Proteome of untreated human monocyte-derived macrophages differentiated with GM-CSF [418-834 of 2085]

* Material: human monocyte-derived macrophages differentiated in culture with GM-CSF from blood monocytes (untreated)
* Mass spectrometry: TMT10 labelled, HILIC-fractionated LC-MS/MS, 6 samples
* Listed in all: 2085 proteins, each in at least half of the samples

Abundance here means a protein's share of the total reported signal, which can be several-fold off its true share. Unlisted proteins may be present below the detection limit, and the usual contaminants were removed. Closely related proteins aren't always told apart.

* SEPTIN7 | 630 ppm
* OGDH | 620 ppm
* XPNPEP1 | 620 ppm
* RPL9 | 620 ppm
* SEC31A | 620 ppm
* CAND1 | 620 ppm
* RPS6 | 620 ppm
* FABP3 | 620 ppm
* LACTB | 620 ppm
* TMOD3 | 620 ppm
* ANP32A | 620 ppm
* AGPS | 610 ppm
* DNM2 | 610 ppm
* EEA1 | 610 ppm
* GBP1 | 610 ppm
* TNS3 | 610 ppm
* ADSS2 | 610 ppm
* ME2 | 610 ppm
* LIPA | 600 ppm
* ALDH2 | 600 ppm
* RPL31 | 600 ppm
* RPS17 | 600 ppm
* COPE | 600 ppm
* PSME2 | 600 ppm
* CTSS | 600 ppm
* PSMC1 | 600 ppm
* ATP6V0D1 | 600 ppm
* CD9 | 590 ppm
* DDX5 | 590 ppm
* IPO7 | 590 ppm
* ACAT1 | 590 ppm
* CYRIB | 590 ppm
* PSMD1 | 590 ppm
* EIF3B | 590 ppm
* STRAP | 590 ppm
* MAP4 | 590 ppm
* NMT1 | 580 ppm
* TARS1 | 580 ppm
* LAMP1 | 580 ppm
* PPP2CA | 580 ppm
* TRIM25 | 580 ppm
* TXNRD1 | 580 ppm
* APRT | 580 ppm
* ACTR1A | 570 ppm
* EIF5 | 570 ppm
* EIF5A/EIF5A2/EIF5AL1 | 570 ppm
* RPS4X | 570 ppm
* STXBP2 | 570 ppm
* NAPA | 570 ppm
* HK2 | 570 ppm
* SCFD1 | 570 ppm
* GCN1 | 570 ppm
* CSDE1 | 560 ppm
* TCIRG1 | 560 ppm
* CAB39 | 560 ppm
* EFHD2 | 560 ppm
* ERO1A | 560 ppm
* TPM3 | 560 ppm
* RPS5 | 560 ppm
* EEF1B2 | 560 ppm
* NUCB1 | 560 ppm
* ETF1 | 560 ppm
* YBX1 | 560 ppm
* PEBP1 | 550 ppm
* PSMD2 | 550 ppm
* CLTA | 550 ppm
* PSMD3 | 550 ppm
* CRABP2 | 550 ppm
* GSTK1 | 550 ppm
* FKBP15 | 550 ppm
* ZFYVE16 | 550 ppm
* TMED2 | 540 ppm
* RDX | 540 ppm
* YWHAH | 540 ppm
* NAMPT | 540 ppm
* H1-5 | 540 ppm
* USP5 | 540 ppm
* ERP44 | 530 ppm
* PRDX5 | 530 ppm
* MLEC | 530 ppm
* LRPAP1 | 530 ppm
* S100A10 | 530 ppm
* RPS18 | 530 ppm
* UQCRC1 | 530 ppm
* PSMD6 | 530 ppm
* ILF2 | 530 ppm
* MAPRE1 | 530 ppm
* EIF3E | 520 ppm
* BSG | 520 ppm
* RPS6KA1 | 520 ppm
* GLB1 | 520 ppm
* GPNMB | 510 ppm
* DARS1 | 510 ppm
* ATP1B3 | 510 ppm
* PYGB | 510 ppm
* ARHGAP18 | 510 ppm
* SRSF1 | 510 ppm
* SET/SETSIP | 510 ppm
* CD44 | 510 ppm
* DDX1 | 510 ppm
* DERA | 510 ppm
* CORO1B | 510 ppm
* ALDH1A2 | 510 ppm
* SEC22B | 500 ppm
* BLVRA | 500 ppm
* CPT2 | 500 ppm
* VARS1 | 500 ppm
* GMFG | 500 ppm
* BTF3 | 500 ppm
* PTPRE | 500 ppm
* RAB6A | 500 ppm
* PLCB2 | 500 ppm
* RAB10 | 500 ppm
* NANS | 500 ppm
* RAP2B/RAP2C | 500 ppm
* RAB2A | 500 ppm
* SYK | 500 ppm
* CAPRIN1 | 490 ppm
* CHMP4B | 490 ppm
* COX4I1 | 490 ppm
* ADK | 490 ppm
* RPL13 | 490 ppm
* SULT1A1/SULT1A2 | 490 ppm
* CACYBP | 490 ppm
* YWHAQ | 490 ppm
* CHIT1 | 490 ppm
* RPS9 | 490 ppm
* OTUB1 | 480 ppm
* BZW1 | 480 ppm
* UBE2N/UBE2NL | 480 ppm
* GOT2 | 480 ppm
* SDHA | 480 ppm
* HLA-C | 480 ppm
* PBDC1 | 480 ppm
* CHI3L1 | 480 ppm
* LRRC59 | 480 ppm
* ATP5F1C | 480 ppm
* PPA2 | 480 ppm
* GNPDA1 | 480 ppm
* SNX3 | 480 ppm
* NACA | 470 ppm
* RPS12 | 470 ppm
* TNPO1 | 470 ppm
* ROCK1 | 470 ppm
* NNT | 470 ppm
* HPCAL1/HPCA | 470 ppm
* ATP5PB | 470 ppm
* SH3GLB1 | 470 ppm
* SHMT2 | 470 ppm
* VAV1 | 470 ppm
* LYN | 470 ppm
* PRKAR1A | 470 ppm
* ADH5 | 470 ppm
* ADGRE5 | 460 ppm
* CSRP1 | 460 ppm
* EIF2S3/EIF2S3B | 460 ppm
* PARVG | 460 ppm
* TRAP1 | 460 ppm
* COX5A | 460 ppm
* PDXDC1 | 460 ppm
* RSU1 | 460 ppm
* CASP1 | 460 ppm
* KHSRP | 460 ppm
* STT3A | 460 ppm
* GBA1 | 450 ppm
* RPL18 | 450 ppm
* PRDX2 | 450 ppm
* NPL | 450 ppm
* RHOG | 450 ppm
* GLS | 450 ppm
* AP1M1 | 450 ppm
* DECR1 | 450 ppm
* HNRNPR | 450 ppm
* LMAN2 | 450 ppm
* AP1B1 | 450 ppm
* MAP2K1 | 450 ppm
* EIF4B | 450 ppm
* ITGB1 | 450 ppm
* HEXA | 450 ppm
* APMAP | 450 ppm
* CERT1 | 450 ppm
* UBE2L3/UBE2L5 | 450 ppm
* CYC1 | 440 ppm
* IGF2R | 440 ppm
* PHB2 | 440 ppm
* IL1RN | 440 ppm
* SF3B1 | 440 ppm
* GART | 440 ppm
* ARHGAP1 | 440 ppm
* TIGAR | 440 ppm
* TMED10 | 440 ppm
* STX7 | 440 ppm
* PTMA | 440 ppm
* ARL8A | 440 ppm
* EPHX1 | 440 ppm
* H3C15/H3-4/H3C1/… | 430 ppm
* BASP1 | 430 ppm
* PICALM | 430 ppm
* PPIF | 430 ppm
* RPL13A/RPL13AP3 | 430 ppm
* DCTN1 | 430 ppm
* RAP1GDS1 | 430 ppm
* ALDH9A1 | 430 ppm
* C1QBP | 430 ppm
* CYB5R3 | 430 ppm
* STK10 | 430 ppm
* KHDRBS1 | 430 ppm
* PLCG2 | 420 ppm
* HSPE1 | 420 ppm
* SNX1 | 420 ppm
* VAC14 | 420 ppm
* AIFM1 | 420 ppm
* UPP1 | 420 ppm
* FKBP5 | 410 ppm
* ITGA6 | 410 ppm
* CSE1L | 410 ppm
* CAPN1 | 410 ppm
* HEBP1 | 410 ppm
* ETFA | 410 ppm
* USP14 | 410 ppm
* U2AF2 | 410 ppm
* ARAP1 | 410 ppm
* FKBP4 | 410 ppm
* SH3BP1/BARGIN | 400 ppm
* RPS15 | 400 ppm
* PSMD12 | 400 ppm
* KLC1 | 400 ppm
* PRXL2A | 400 ppm
* SEC23B | 400 ppm
* HNRNPUL2 | 400 ppm
* PSAP | 400 ppm
* PECAM1 | 400 ppm
* EIF3M | 400 ppm
* SCARB2 | 400 ppm
* ALCAM | 390 ppm
* DDX39B | 390 ppm
* SAR1A | 390 ppm
* PTGES3 | 390 ppm
* NONO | 390 ppm
* TMX3 | 390 ppm
* SNX5 | 390 ppm
* RPL30 | 390 ppm
* SERPINB6 | 390 ppm
* SSR1 | 390 ppm
* PLEKHO2 | 390 ppm
* UAP1L1 | 380 ppm
* CAMK1 | 380 ppm
* ARMT1 | 380 ppm
* HNRNPAB | 380 ppm
* RPL11 | 380 ppm
* EIF3I | 380 ppm
* AIF1 | 380 ppm
* GSPT1 | 380 ppm
* ABHD10 | 380 ppm
* PNPLA6 | 380 ppm
* GFPT1 | 380 ppm
* VWA5A | 380 ppm
* DHX15 | 380 ppm
* ATP6V0D2 | 380 ppm
* ILK | 380 ppm
* SOAT1 | 370 ppm
* MAT2A | 370 ppm
* EIF3D | 370 ppm
* GLOD4 | 370 ppm
* LETM1 | 370 ppm
* PI4K2A | 370 ppm
* SLC16A3 | 370 ppm
* MOB1A/MOB1B | 370 ppm
* HCK | 370 ppm
* ATP5PO | 370 ppm
* SH3BGRL3 | 370 ppm
* RPS10 | 370 ppm
* RALY | 370 ppm
* PSMC4 | 370 ppm
* PCMT1 | 370 ppm
* GCA | 370 ppm
* CAT | 370 ppm
* EIF3F | 370 ppm
* PDLIM5 | 360 ppm
* THEMIS2 | 360 ppm
* COX5B | 360 ppm
* G3BP1 | 360 ppm
* RAB18 | 360 ppm
* VPS26A | 360 ppm
* TIMM44 | 360 ppm
* SIRPA/SIRPB1 | 360 ppm
* DDI2 | 360 ppm
* SEPTIN11 | 360 ppm
* DNAJC13 | 350 ppm
* SFXN3 | 350 ppm
* MAPK1 | 350 ppm
* GET3 | 350 ppm
* SRPRB | 350 ppm
* CAPNS1 | 350 ppm
* AKR7A2 | 350 ppm
* EIF3K | 350 ppm
* SPTAN1 | 350 ppm
* NSFL1C | 350 ppm
* GLRX | 350 ppm
* IMPDH2 | 350 ppm
* MAPK14 | 350 ppm
* LMAN1 | 350 ppm
* SRP14 | 350 ppm
* TRIM28 | 350 ppm
* PEA15 | 350 ppm
* PCNA | 350 ppm
* ATP6V1D | 340 ppm
* RPL21 | 340 ppm
* HMGB1/HMGB1P1 | 340 ppm
* HADH | 340 ppm
* CUL2 | 340 ppm
* CALM3/CALM2/CALM1 | 340 ppm
* SLC27A3 | 340 ppm
* WDFY4 | 330 ppm
* CPM | 330 ppm
* MICAL1 | 330 ppm
* TUBB6 | 330 ppm
* NIT2 | 330 ppm
* EIF2S2 | 330 ppm
* FMNL1 | 330 ppm
* COX7A2 | 330 ppm
* NT5C2 | 330 ppm
* FKBP1A | 330 ppm
* PFKP | 330 ppm
* PAICS | 320 ppm
* HINT1 | 320 ppm
* ATP5PF | 320 ppm
* KTN1 | 320 ppm
* SRP72 | 320 ppm
* EIF2S1 | 320 ppm
* HLA-B | 320 ppm
* RAD23B | 320 ppm
* DNAJB11 | 320 ppm
* OSBPL8 | 320 ppm
* ATG3 | 320 ppm
* SASH3 | 320 ppm
* PAPSS1 | 320 ppm
* SLC25A24 | 320 ppm
* DSTN | 320 ppm
* PC | 320 ppm
* CKAP5 | 320 ppm
* RPL24 | 320 ppm
* ANP32B | 320 ppm
* HMGN2 | 320 ppm
* ELOB | 320 ppm
* AK2 | 320 ppm
* HSD17B10 | 320 ppm
* TPP2 | 320 ppm
* PSMA2 | 320 ppm
* MTDH | 320 ppm
* PPCS | 320 ppm
* MYO9B | 320 ppm
* ETFB | 310 ppm
* HDGF | 310 ppm
* FARSB | 310 ppm
* BANF1 | 310 ppm
* GLIPR2 | 310 ppm
* RPS11 | 310 ppm
* PPA1 | 310 ppm
* APEH | 310 ppm
* DHRS7 | 310 ppm
* RPS14 | 310 ppm
* ASPH | 310 ppm
* AP3D1 | 310 ppm
* IARS2 | 310 ppm
* ARRB1 | 310 ppm
* PTPN12 | 310 ppm
* ACADM | 310 ppm
* CP | 310 ppm
* GRHPR | 310 ppm
* PLOD3 | 310 ppm
* SRP9 | 310 ppm
* FAM120A | 310 ppm
* SDCBP | 310 ppm
* PSMD14 | 310 ppm
* AP2M1 | 310 ppm
* TSN | 310 ppm
* COPS4 | 300 ppm
* EIF4A3 | 300 ppm
* NRDC | 300 ppm
* TPP1 | 300 ppm
* DUSP3 | 300 ppm
* SEC61A1 | 300 ppm
* HMOX2 | 300 ppm
* SARS1 | 300 ppm
* FDPS | 300 ppm
* ACSL3 | 300 ppm
* PSMA5 | 300 ppm
* SHTN1 | 300 ppm
* GDI1 | 300 ppm
* NDUFV2 | 300 ppm
* GPX1 | 300 ppm
* RAB8A | 300 ppm
* GLA | 300 ppm
* TBCA | 300 ppm
* RPL23 | 300 ppm
* MANF | 300 ppm
* ANXA7 | 300 ppm
* NDUFS1 | 300 ppm
* CYB5R1 | 290 ppm
* AP1G1 | 290 ppm
* SF3B2 | 290 ppm
* RPL10 | 290 ppm
* PDHA1 | 290 ppm
* HLA-A | 290 ppm
* LIMS1 | 290 ppm
* PGLS | 290 ppm
* TMEM43 | 290 ppm
* DOCK2 | 290 ppm
* VDAC3 | 290 ppm
* RPS28 | 290 ppm
* RPL27 | 290 ppm
* DNM1L | 290 ppm
* ETHE1 | 290 ppm
* QARS1 | 290 ppm
* HLA-DRB1 | 290 ppm
* HNRNPA0 | 280 ppm